Chlorocebus sabaeus TOMM34, Translocase of outer mitochondrial membrane 34 [A0A0D9RP52]

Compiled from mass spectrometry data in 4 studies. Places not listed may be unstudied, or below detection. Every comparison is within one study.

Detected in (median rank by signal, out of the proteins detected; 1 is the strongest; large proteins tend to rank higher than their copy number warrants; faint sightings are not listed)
- Vero E6 cells	no. 2300 of 5100 (2 studies, 1900 to 2800)
- Vero E6 cells (Chlorocebus sabaeus with Severe acute respiratory syndrome coronavirus 2)	no. 2200 of 4400 (3 studies, 1800 to 2400)
- COS-7 cells	no. 3200 of 7900 (1 study)